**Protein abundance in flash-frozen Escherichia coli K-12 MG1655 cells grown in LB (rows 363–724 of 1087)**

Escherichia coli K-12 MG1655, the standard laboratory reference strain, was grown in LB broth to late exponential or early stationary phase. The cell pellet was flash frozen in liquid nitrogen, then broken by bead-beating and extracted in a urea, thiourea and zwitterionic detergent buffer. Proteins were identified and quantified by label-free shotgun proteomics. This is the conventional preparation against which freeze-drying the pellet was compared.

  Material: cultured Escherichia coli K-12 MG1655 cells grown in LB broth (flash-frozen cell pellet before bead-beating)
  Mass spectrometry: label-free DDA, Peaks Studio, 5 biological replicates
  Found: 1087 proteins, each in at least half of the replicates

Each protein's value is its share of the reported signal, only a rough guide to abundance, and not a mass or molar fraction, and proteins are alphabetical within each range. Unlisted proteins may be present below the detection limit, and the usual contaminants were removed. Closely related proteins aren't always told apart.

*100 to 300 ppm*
accD (Acetyl-coenzyme A carboxylase carboxyl transferase subunit beta); acnA (Aconitate hydratase A); acpP (Acyl carrier protein); acrA (Multidrug efflux pump subunit AcrA); acuI (Probable acrylyl-CoA reductase AcuI); add (Adenosine deaminase); adiA (Biodegradative arginine decarboxylase); agp (Glucose-1-phosphatase).
aldA (Lactaldehyde dehydrogenase); amn (AMP nucleosidase); ansA (L-asparaginase 1); apt (Adenine phosphoribosyltransferase); argG (Argininosuccinate synthase); aroG (Phospho-2-dehydro-3-deoxyheptonate aldolase, Phe-sensitive); aroH (Phospho-2-dehydro-3-deoxyheptonate aldolase, Trp-sensitive); asnB (Asparagine synthetase B [glutamine-hydrolyzing]).
atpB (ATP synthase subunit a); atpH (ATP synthase subunit delta); bglA (6-phospho-beta-glucosidase BglA); cmoA (Carboxy-S-adenosyl-L-methionine synthase); cobB (NAD-dependent protein deacylase); cpxR (Transcriptional regulatory protein CpxR); cydA (Cytochrome bd-I ubiquinol oxidase subunit 1); cysB (HTH-type transcriptional regulator CysB).
cysI (Sulfite reductase [NADPH] hemoprotein beta-component); cysQ (3'(2'),5'-bisphosphate nucleotidase CysQ); dadA (D-amino acid dehydrogenase); dcm (DNA-cytosine methyltransferase); dcrB (Inner membrane lipoprotein DcrB); ddlA (D-alanine--D-alanine ligase A); def (Peptide deformylase); degP (Periplasmic serine endoprotease DegP).
deoC (Deoxyribose-phosphate aldolase); dnaN (Beta sliding clamp); dnaX (DNA polymerase III subunit tau); dppA (Dipeptide-binding protein); fabG (3-oxoacyl-[acyl-carrier-protein] reductase FabG); fdhE (Protein FdhE); fdoG (Formate dehydrogenase-O major subunit); fdoH (Formate dehydrogenase-O iron-sulfur subunit).
fklB (FKBP-type 22 kDa peptidyl-prolyl cis-trans isomerase); folC (Dihydrofolate synthase/folylpolyglutamate synthase); folP (Dihydropteroate synthase); frdB (Fumarate reductase iron-sulfur subunit); frsA (Esterase FrsA); fsaB (Fructose-6-phosphate aldolase 2); ftsA (Cell division protein FtsA); ftsE (Cell division ATP-binding protein FtsE).
ftsH (ATP-dependent zinc metalloprotease FtsH); galE (UDP-glucose 4-epimerase); galF (UTP--glucose-1-phosphate uridylyltransferase); galU (UTP--glucose-1-phosphate uridylyltransferase); ghrB (Glyoxylate/hydroxypyruvate reductase B); glf (UDP-galactopyranose mutase); glgB (1,4-alpha-glucan branching enzyme GlgB); glgC (Glucose-1-phosphate adenylyltransferase).
gloC (Hydroxyacylglutathione hydrolase GloC); glpA (Anaerobic glycerol-3-phosphate dehydrogenase subunit A); gltD (Glutamate synthase [NADPH] small chain); gmk (Guanylate kinase); gph (Phosphoglycolate phosphatase); gpmB (Probable phosphoglycerate mutase GpmB); gpr (L-glyceraldehyde 3-phosphate reductase); guaC (GMP reductase).
hcp (Hydroxylamine reductase); hcr (NADH oxidoreductase HCR); hcxB (Hydroxycarboxylate dehydrogenase B); hdeB (Acid stress chaperone HdeB); hemB (Delta-aminolevulinic acid dehydratase); hldD (ADP-L-glycero-D-manno-heptose-6-epimerase); hldE (Bifunctional protein HldE); hmp (Flavohemoprotein).
hpt (Hypoxanthine phosphoribosyltransferase); hscA (Chaperone protein HscA); hsdM (Type I restriction enzyme EcoKI methylase subunit); hupA (DNA-binding protein HU-alpha); hybC (Hydrogenase-2 large chain); hybO (Hydrogenase-2 small chain); hypB (Hydrogenase maturation factor HypB); hypD (Hydrogenase maturation factor HypD).
hypE (Carbamoyl dehydratase HypE); ihfA (Integration host factor subunit alpha); infC (Translation initiation factor IF-3); ispD (2-C-methyl-D-erythritol 4-phosphate cytidylyltransferase); ispG (4-hydroxy-3-methylbut-2-en-1-yl diphosphate synthase (flavodoxin)); katE (Catalase HPII); kbp (Potassium binding protein Kbp); kdsD (Arabinose 5-phosphate isomerase KdsD).
lacZ (Beta-galactosidase); lamB (Maltoporin); lepA (Elongation factor 4); ligA (DNA ligase); lolA (Outer-membrane lipoprotein carrier protein); lptB (Lipopolysaccharide export system ATP-binding protein LptB); lptD (LPS-assembly protein LptD); malM (Maltose operon periplasmic protein).
malS (Periplasmic alpha-amylase); mdaB (NADPH:quinone oxidoreductase MdaB); metN (Methionine import ATP-binding protein MetN); minE (Cell division topological specificity factor); mlaF (Intermembrane phospholipid transport system ATP-binding protein MlaF); mnmE (tRNA modification GTPase MnmE); mscL (Large-conductance mechanosensitive channel); msrA (Peptide methionine sulfoxide reductase MsrA).
mtnN (5'-methylthioadenosine/S-adenosylhomocysteine nucleosidase); murI (Glutamate racemase); nadD (Nicotinate-nucleotide adenylyltransferase); nadE (NH(3)-dependent NAD(+) synthetase); nagB (Glucosamine-6-phosphate deaminase); nagD (Ribonucleotide monophosphatase NagD); nagZ (Beta-hexosaminidase); ndk (Nucleoside diphosphate kinase).
nfo (Endonuclease 4); nfsA (Oxygen-insensitive NADPH nitroreductase); nikA (Nickel-binding periplasmic protein); nirB (Nitrite reductase (NADH) large subunit); nuoB (NADH-quinone oxidoreductase subunit B); nuoI (NADH-quinone oxidoreductase subunit I); oppF (Oligopeptide transport ATP-binding protein OppF); panB (3-methyl-2-oxobutanoate hydroxymethyltransferase).
panD (Aspartate 1-decarboxylase); parC (DNA topoisomerase 4 subunit A); pdxY (Pyridoxal kinase PdxY); pepA (Cytosol aminopeptidase); pepB (Peptidase B); pepE (Peptidase E); pepP (Xaa-Pro aminopeptidase); phoP (Transcriptional regulatory protein PhoP).
phoU (Phosphate-specific transport system accessory protein PhoU); potA (Spermidine/putrescine import ATP-binding protein PotA); ppiC (Peptidyl-prolyl cis-trans isomerase C); ppnN (Pyrimidine/purine nucleotide 5'-monophosphate nucleosidase); ppsA (Phosphoenolpyruvate synthase); preA (NAD-dependent dihydropyrimidine dehydrogenase subunit PreA); preT (NAD-dependent dihydropyrimidine dehydrogenase subunit PreT); prlC (Oligopeptidase A).
proB (Glutamate 5-kinase); proC (Pyrroline-5-carboxylate reductase); proP (Proline/betaine transporter); pspA (Phage shock protein A); ptsG (PTS system glucose-specific EIICB component); ptsN (Nitrogen regulatory protein); purL (Phosphoribosylformylglycinamidine synthase); purU (Formyltetrahydrofolate deformylase).
pyrC (Dihydroorotase); rcnB (Nickel/cobalt homeostasis protein RcnB); rdgB (dITP/XTP pyrophosphatase); relA (GTP pyrophosphokinase); rfbA (Glucose-1-phosphate thymidylyltransferase 1); rffG (dTDP-glucose 4,6-dehydratase 2); ribB (3,4-dihydroxy-2-butanone 4-phosphate synthase); ribE (6,7-dimethyl-8-ribityllumazine synthase).
ribF (Bifunctional riboflavin kinase/FMN adenylyltransferase); rlmI (Ribosomal RNA large subunit methyltransferase I); rlmN (Dual-specificity RNA methyltransferase RlmN); rluD (Ribosomal large subunit pseudouridine synthase D); rnb (Exoribonuclease 2); rng (Ribonuclease G); rnr (Ribonuclease R); roxA (Ribosomal protein uL16 3-hydroxylase).
rpiA (Ribose-5-phosphate isomerase A); rplC (Large ribosomal subunit protein uL3); rpmB (Large ribosomal subunit protein bL28); rpmG (Large ribosomal subunit protein bL33); rpsC (Small ribosomal subunit protein uS3); rpsU (Small ribosomal subunit protein bS21); rsgA (Small ribosomal subunit biogenesis GTPase RsgA); rsmA (Ribosomal RNA small subunit methyltransferase A).
rsmC (Ribosomal RNA small subunit methyltransferase C); rsmE (Ribosomal RNA small subunit methyltransferase E); rsmG (Ribosomal RNA small subunit methyltransferase G); sdaB (L-serine dehydratase 2); sdhB (Succinate dehydrogenase iron-sulfur subunit); secB (Protein-export protein SecB); seqA (Negative modulator of initiation of replication); serA (D-3-phosphoglycerate dehydrogenase).
serC (Phosphoserine aminotransferase); skp (Chaperone protein Skp); slyA (Transcriptional regulator SlyA); slyB (Outer membrane lipoprotein SlyB); sodA (Superoxide dismutase [Mn]); sohB (Probable protease SohB); speB (Agmatinase); speG (Spermidine N(1)-acetyltransferase).
sra (Stationary-phase-induced ribosome-associated protein); srlB (PTS system glucitol/sorbitol-specific EIIA component); srmB (ATP-dependent RNA helicase SrmB); sseA (3-mercaptopyruvate sulfurtransferase); sucC (Succinate--CoA ligase [ADP-forming] subunit beta); surA (Chaperone SurA); tabA (Toxin-antitoxin biofilm protein TabA); talA (Transaldolase A).
tas (Protein tas); tdcE (PFL-like enzyme TdcE); tdh (L-threonine 3-dehydrogenase); tgt (Queuine tRNA-ribosyltransferase); tolC (Outer membrane protein TolC); trhP (tRNA hydroxylation protein P); trmA (tRNA/tmRNA (uracil-C(5))-methyltransferase); trmB (tRNA (guanine-N(7)-)-methyltransferase).
tyrB (Aromatic-amino-acid aminotransferase); ubiE (Ubiquinone/menaquinone biosynthesis C-methyltransferase UbiE); ubiF (3-demethoxyubiquinol 3-hydroxylase); ucpA (Oxidoreductase UcpA); udk (Uridine kinase); uup (ATP-binding protein Uup); uvrA (UvrABC system protein A); uxuA (Mannonate dehydratase).
wbbI (Beta-1,6-galactofuranosyltransferase WbbI); wecB (UDP-N-acetylglucosamine 2-epimerase); wrbA (NAD(P)H dehydrogenase (quinone)); xthA (Exodeoxyribonuclease III); xylB (Xylulose kinase); yajQ (Nucleotide-binding protein YajQ); ybaK (Cys-tRNA(Pro)/Cys-tRNA(Cys) deacylase YbaK); ybcJ (Putative RNA-binding protein YbcJ).
ybeD (UPF0250 protein YbeD); ybfF (Esterase YbfF); ybgI (GTP cyclohydrolase 1 type 2 homolog); ybhA (Pyridoxal phosphate phosphatase YbhA); ybhG (UPF0194 membrane protein YbhG); ybiT (Probable ATP-binding protein YbiT); ycdX (Probable phosphatase YcdX); yceD (Large ribosomal RNA subunit accumulation protein YceD).
ydeP (Protein YdeP); ydfZ (Putative selenoprotein YdfZ); ydgH (Protein YdgH); ydhF (Oxidoreductase YdhF); yeaG (Serine/threonine kinase YeaG); yebC (Probable transcriptional regulatory protein YebC); yedF (Putative sulfur carrier protein YedF); yeeZ (Protein YeeZ).
yfcE (Phosphodiesterase YfcE); yfiF (Uncharacterized tRNA/rRNA methyltransferase YfiF); ygfZ (tRNA-modifying protein YgfZ); yggS (Pyridoxal phosphate homeostasis protein); ygiW (Protein YgiW); yhbS (Uncharacterized N-acetyltransferase YhbS); yhhX (Uncharacterized oxidoreductase YhhX); yibL (Uncharacterized protein YibL).
yibN (Uncharacterized protein YibN); yicC (Endoribonuclease YicC); yigL (Pyridoxal phosphate phosphatase YigL); yjgR (Uncharacterized protein YjgR); yjjI (Uncharacterized protein YjjI); ynfB (UPF0482 protein YnfB); yqfB (N(4)-acetylcytidine amidohydrolase); yqhD (NADPH-dependent aldehyde reductase YqhD).
zwf (Glucose-6-phosphate 1-dehydrogenase).

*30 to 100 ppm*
ansB (L-asparaginase 2); aphA (Class B acid phosphatase); aroE (Shikimate dehydrogenase (NADP(+))); aroK (Shikimate kinase 1); bglX (Periplasmic beta-glucosidase); bolA (DNA-binding transcriptional regulator BolA); btsT (Pyruvate/proton symporter BtsT); cdd (Cytidine deaminase); cheZ (Protein phosphatase CheZ); coaBC (Coenzyme A biosynthesis bifunctional protein CoaBC).
codA (Cytosine deaminase); cueO (Multicopper oxidase CueO); cysH (Phosphoadenosine 5'-phosphosulfate reductase); dapE (Succinyl-diaminopimelate desuccinylase); dcd (dCTP deaminase); dmsA (Dimethyl sulfoxide reductase DmsA); dnaA (Chromosomal replication initiator protein DnaA); dnaJ (Chaperone protein DnaJ); dsbC (Thiol:disulfide interchange protein DsbC); epd (D-erythrose-4-phosphate dehydrogenase).
fabY (Probable acyltransferase FabY); fecA (Fe(3+) dicitrate transport protein FecA); ffh (Signal recognition particle protein); fliC (Flagellin); folX (Dihydroneopterin triphosphate 2'-epimerase); ftnB (Bacterial non-heme ferritin-like protein); ftsY (Signal recognition particle receptor FtsY); ghrA (Glyoxylate/hydroxypyruvate reductase A); glcB (Malate synthase G); gldA (Glycerol dehydrogenase).
glpR (Glycerol-3-phosphate regulon repressor); gmhB (D-glycero-beta-D-manno-heptose-1,7-bisphosphate 7-phosphatase); gnsB (Protein GnsB); gpsA (Glycerol-3-phosphate dehydrogenase [NAD(P)+]); groES (Co-chaperonin GroES); gshA (Glutamate--cysteine ligase); gsk (Guanosine-inosine kinase); gutQ (Arabinose 5-phosphate isomerase GutQ); hslO (33 kDa chaperonin); hupB (DNA-binding protein HU-beta).
hxpB (Hexitol phosphatase B); hybA (Hydrogenase-2 operon protein HybA); ispF (2-C-methyl-D-erythritol 2,4-cyclodiphosphate synthase); kdsB (3-deoxy-manno-octulosonate cytidylyltransferase); minC (Septum site-determining protein MinC); mltA (Membrane-bound lytic murein transglycosylase A); moaB (Molybdenum cofactor biosynthesis protein B); moaC (Cyclic pyranopterin monophosphate synthase); msrB (Peptide methionine sulfoxide reductase MsrB); murB (UDP-N-acetylenolpyruvoylglucosamine reductase).
murC (UDP-N-acetylmuramate--L-alanine ligase); murD (UDP-N-acetylmuramoylalanine--D-glutamate ligase); nfuA (Fe/S biogenesis protein NfuA); nikR (Nickel-responsive regulator); nrdR (Transcriptional repressor NrdR); parE (DNA topoisomerase 4 subunit B); pmbA (Metalloprotease PmbA); prc (Tail-specific protease); prfA (Peptide chain release factor RF1); pspE (Thiosulfate sulfurtransferase PspE).
pssA (CDP-diacylglycerol--serine O-phosphatidyltransferase PssA); pstS (Phosphate-binding protein PstS); purM (Phosphoribosylformylglycinamidine cyclo-ligase); pyrH (Uridylate kinase); queE (7-carboxy-7-deazaguanine synthase); rapZ (RNase adapter protein RapZ); rbfA (30S ribosome-binding factor); recA (Protein RecA); ribC (Riboflavin synthase); ribD (Riboflavin biosynthesis protein RibD).
rlmJ (Ribosomal RNA large subunit methyltransferase J); rlmL (Ribosomal RNA large subunit methyltransferase K/L); rob (Right origin-binding protein); rplN (Large ribosomal subunit protein uL14); rplO (Large ribosomal subunit protein uL15); rplP (Large ribosomal subunit protein uL16); rpmA (Large ribosomal subunit protein bL27); rpsI (Small ribosomal subunit protein uS9); rpsT (Small ribosomal subunit protein bS20); rsmH (Ribosomal RNA small subunit methyltransferase H).
rsmI (Ribosomal RNA small subunit methyltransferase I); sdaA (L-serine dehydratase 1); speE (Polyamine aminopropyltransferase); srlD (Sorbitol-6-phosphate 2-dehydrogenase); ssb (Single-stranded DNA-binding protein); sseB (Protein SseB); tcyJ (L-cystine-binding protein TcyJ); thrA (Bifunctional aspartokinase/homoserine dehydrogenase 1); thrB (Homoserine kinase); tmaR (Pole-localizer protein TmaR).
tolB (Tol-Pal system protein TolB); trmJ (tRNA (cytidine/uridine-2'-O-)-methyltransferase TrmJ); tsr (Methyl-accepting chemotaxis protein I); tyrR (HTH-type transcriptional regulatory protein TyrR); waaF (Lipopolysaccharide heptosyltransferase 2); wbbK (Putative glycosyltransferase WbbK); wecC (UDP-N-acetyl-D-mannosamine dehydrogenase); wzzB (Chain length determinant protein); yaeR (Uncharacterized protein YaeR); yajC (Sec translocon accessory complex subunit YajC).
ybhB (UPF0098 protein YbhB); yccU (Uncharacterized protein YccU); ychF (Ribosome-binding ATPase YchF); ydcF (Protein YdcF); ydiY (Uncharacterized protein YdiY); yecA (Uncharacterized protein YecA); yeiR (Zinc chaperone YeiR); ygiF (Inorganic triphosphatase); yheS (Probable ATP-binding protein YheS); yjjU (Uncharacterized protein YjjU).
yniA (Probable ketoamine kinase YniA); yqaB (Fructose-1-phosphate phosphatase YqaB); zapD (Cell division protein ZapD).